Fdxr (NADPH:adrenodoxin oxidoreductase mitochondrial), Mesocricetus auratus [A0A1U7QB19]

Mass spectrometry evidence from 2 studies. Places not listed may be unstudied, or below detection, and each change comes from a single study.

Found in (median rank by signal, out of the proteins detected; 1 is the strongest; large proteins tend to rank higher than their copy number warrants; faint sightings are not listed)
  BHK-21 cells | rank 860 of 7000 (1 study)
  inferior colliculus | rank 2100 of 5000 (1 study)

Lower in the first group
  hamster BHK-21 fibroblast cells; 4 °C cold exposure vs 37 °C: 1.6-fold (n=4)